== Zea mays LOC542342, 1,4-alpha-glucan branching enzyme [A0A1D6EBS5] ==

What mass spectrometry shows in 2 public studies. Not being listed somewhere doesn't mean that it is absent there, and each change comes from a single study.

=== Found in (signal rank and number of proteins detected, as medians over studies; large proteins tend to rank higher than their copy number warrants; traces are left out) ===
- leaf [rank 460 of 1200 (1 study)]
- root [rank 1400 of 5200 (1 study)]

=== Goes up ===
- drought (40% field capacity) vs ambient moisture (80% field capacity), both with autoclaved inoculum — roots of greenhouse-grown maize plants inoculated with Andropogon virginicus soil rhizobiota — 2x (n=3)

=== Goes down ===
- live vs autoclaved Andropogon inoculum, both under drought — roots of greenhouse-grown maize plants inoculated with Andropogon virginicus soil rhizobiota — 1.8x (n=3)